Title: Metabolites identified in mouse embryonic stem cell-derived early eye organoids

Mouse embryonic stem cells carrying a GFP reporter knocked into the Rx gene, which marks retinal progenitors, were grown into three-dimensional eye organoids that form optic-vesicle-like structures. The organoids were washed, extracted with 80% methanol and analysed by hydrophilic-interaction liquid chromatography coupled to tandem mass spectrometry, with no isotopic tracer added. The study behind this work proposes that glycolysis and lactate are needed for early eye development.

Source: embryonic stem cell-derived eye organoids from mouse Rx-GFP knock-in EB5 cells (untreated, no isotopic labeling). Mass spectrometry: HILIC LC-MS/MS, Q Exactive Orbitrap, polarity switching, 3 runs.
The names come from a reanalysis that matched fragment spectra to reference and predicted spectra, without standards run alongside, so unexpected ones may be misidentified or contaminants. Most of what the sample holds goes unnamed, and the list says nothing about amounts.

- Arginine — identified in 3 of 3 runs
- Deoxyguanosine — identified in 3 of 3 runs
- Glutamine — identified in 3 of 3 runs
- Glycerophosphocholine — identified in 3 of 3 runs
- Histidine — identified in 3 of 3 runs
- Malic acid — identified in 3 of 3 runs
- Methionine — identified in 3 of 3 runs
- Nicotinamide — identified in 3 of 3 runs
- Pantothenic acid — identified in 3 of 3 runs
- Phenylalanine — identified in 3 of 3 runs
- S-Adenosylmethionine — identified in 3 of 3 runs
- Spermidine — identified in 3 of 3 runs
- Spermine — identified in 3 of 3 runs
- Tryptophan — identified in 3 of 3 runs
- Tyrosine — identified in 3 of 3 runs
- Choline — identified in 2 of 3 runs
- Glutamic acid — identified in 2 of 3 runs

Many of the identified compounds are amino acids, alongside the polyamines spermidine and spermine and the methyl donor S-adenosylmethionine, which fits actively dividing progenitor tissue. Choline and glycerophosphocholine point to membrane phospholipid turnover. Because the organoids are grown in culture, part of the free amino acid and vitamin signal may reflect uptake from the growth medium. The three replicates are separate organoid batches derived from a single embryonic stem cell line, not samples from independent animals.